UNC119B – Unc-119 lipid binding chaperone B in Bos taurus

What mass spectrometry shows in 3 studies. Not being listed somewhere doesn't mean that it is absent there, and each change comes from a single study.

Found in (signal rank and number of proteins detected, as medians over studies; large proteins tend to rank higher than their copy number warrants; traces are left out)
- arcuate nucleus — #1900 of 4300 (1 study)
- kidney — #3400 of 5200 (1 study)

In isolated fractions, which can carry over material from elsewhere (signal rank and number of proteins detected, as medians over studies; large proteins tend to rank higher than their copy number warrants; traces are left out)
- oviduct, decellularized extracellular matrix — #640 of 2500 (1 study)